## Proteins co-purifying with tagged human claudin-16 in dog MDCK-C7 kidney epithelial cells

Human claudin-16, tagged at its N-terminus with a yellow or cyan fluorescent protein, was expressed in MDCK-C7 dog kidney epithelial cells and isolated with an anti-GFP nanobody. Bound proteins were measured by label-free mass spectrometry and compared with pull-downs of free cytosolic GFP. Claudin-16 (paracellin-1) lines the paracellular route for magnesium and calcium in the kidney, and its mutation causes familial hypomagnesaemia.

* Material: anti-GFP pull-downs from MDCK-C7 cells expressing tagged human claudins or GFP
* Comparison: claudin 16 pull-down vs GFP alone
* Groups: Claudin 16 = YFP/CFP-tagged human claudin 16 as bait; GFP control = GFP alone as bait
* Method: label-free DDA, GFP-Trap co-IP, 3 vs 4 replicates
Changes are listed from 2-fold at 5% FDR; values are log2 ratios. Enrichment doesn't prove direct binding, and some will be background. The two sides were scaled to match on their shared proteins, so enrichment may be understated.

Of 1883 proteins tested, 41 were enriched.

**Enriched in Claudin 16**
Gene	Accession	Protein	Log2 ratio	Replicates agreeing
TJP1	O97758	Tight junction protein 1	+3.1	3/3
RNF5	E2QS10	Ring finger protein 5	+2.5	3/3
CHP1	E2RPH3	Calcineurin like EF-hand protein 1	+2.5	3/3
ABCD3	F1P843	ATP binding cassette subfamily D member 3	+1.8	3/3
HAX1	E2RSW8	HCLS1-associated protein X-1	+1.7	3/3
SFXN3	F1P9J9	Sideroflexin	+1.7	3/3
SLC25A13	F1PSC0	Solute carrier family 25 member 13	+1.6	3/3
SLC25A1	F1P808	Solute carrier family 25 member 1	+1.6	3/3
BAG2	J9P4C5	BCL2 associated athanogene 2	+1.6	3/3
SLC25A11	E2R578	Solute carrier family 25 member 11	+1.6	3/3
AMFR	F1PK72	Autocrine motility factor receptor	+1.5	3/3
TIMM29	E2RJ67	Translocase of inner mitochondrial membrane 29	+1.5	3/3
SLC25A12	E2RBI2	Solute carrier family 25 member 12	+1.5	3/3
CLU	P25473	Clusterin	+1.4	3/3
ACBD5	F1PSM6	Acyl-CoA-binding domain-containing protein 5	+1.3	3/3
TMEM201	J9P4Z5	Transmembrane protein 201	+1.3	3/3
LPCAT4	F1PZD4	Lysophosphatidylcholine acyltransferase 4	+1.3	3/3
OAS2	F1PTR7	2-5-oligoadenylate synthetase 2	+1.2	3/3
TRIM59	J9P8R5	Tripartite motif containing 59	+1.2	3/3
J9NZZ6	J9NZZ6	Uncharacterized protein	+1.2	3/3
GJA1	Q6S9C0	Gap junction alpha-1 protein	+1.2	3/3
TIMM23B	J9NUG0	Mitochondrial import inner membrane translocase subunit TIM23	+1.2	3/3
NDUFA9	E2RJR2	Uncharacterized protein	+1.2	3/3
SLC2A1	F1PWN2	Solute carrier family 2 member 1	+1.2	3/3
LBR	E2QV27	Lamin B receptor	+1.1	3/3
VDAC2	E2R948	Voltage dependent anion channel 2	+1.1	3/3
ERBB2	O18735	Receptor tyrosine-protein kinase erbB-2	+1.1	3/3
TMEM126B	F1PLU2	Transmembrane protein 126B	+1.1	2/2
SLC25A5	F1PRL5	Solute carrier family 25 member 5	+1.1	3/3
SLC12A4	Q5KU49	K-Cl cotransporter	+1.0	3/3
SLC25A3	F1PXY4	Uncharacterized protein	+1.0	3/3
SLC20A1	E2QUQ6	Phosphate transporter	+1.0	3/3
ABCB1	Q4PLA8	ATP binding cassette subfamily B member 1	+1.0	3/3
LOX	J9NZK5	Lysyl oxidase	+1.0	2/2
GLT8D1	E2QUC8	Glycosyltransferase 8 domain containing 1	+1.0	3/3
SLC25A6	F1Q1J6	Solute carrier family 25 member 6	+1.0	3/3
IMMT	F6Y8P9	MICOS complex subunit MIC60	+1.0	3/3

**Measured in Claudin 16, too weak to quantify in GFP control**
Gene	Accession	Name	Matched species	Replicates detected
CLDN16	Q9Y5I7	Claudin-16	Homo sapiens	3/3
COMTD1	E2RDX6	Catechol-O-methyltransferase domain containing 1	Canis lupus	3/3
CUX1	P39881	Homeobox protein cut-like 1	Canis lupus	3/3
OAS1	F1PLW6	2-5-oligoadenylate synthetase 1	Canis lupus	3/3

The tight junction scaffold ZO-1 (TJP1) shows the largest fold enrichment among proteins also detected in the control. This fits the known binding of the claudin C-terminal PDZ-binding motif to ZO-1's PDZ domains. Many of the remaining enriched proteins are mitochondrial and ER membrane proteins, which commonly co-purify with overexpressed membrane baits when the control is a soluble protein.